**Mus musculus Keratin, type II cytoskeletal 6A (Krt6a)**

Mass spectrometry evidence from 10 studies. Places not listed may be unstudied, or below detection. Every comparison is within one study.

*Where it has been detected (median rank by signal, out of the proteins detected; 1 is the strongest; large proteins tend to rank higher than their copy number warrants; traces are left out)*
• oral lavage — rank 9 of 200 (1 study)
• skin — rank 54 of 2700 (3 studies, 32 to 680)
• saliva — rank 55 of 2700 (1 study)
• cornea — rank 52 of 1000 (2 studies, 27 to 76)
• tear fluid — rank 58 of 1100 (1 study)
• cornea (Mus musculus with Homo sapiens) — rank 80 of 830 (1 study)
• forepaw — rank 1400 of 3500 (1 study)

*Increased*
• RDEB vs wild type, 3-4 weeks old, in forepaws of mice: 2.6x (n=3)
• RDEB vs wild type, 10 weeks old, in forepaws of mice: 4x (n=3)
• imiquimod with vehicle gel vs vehicle gel only, in back skin of adult mice: 11x (n=6)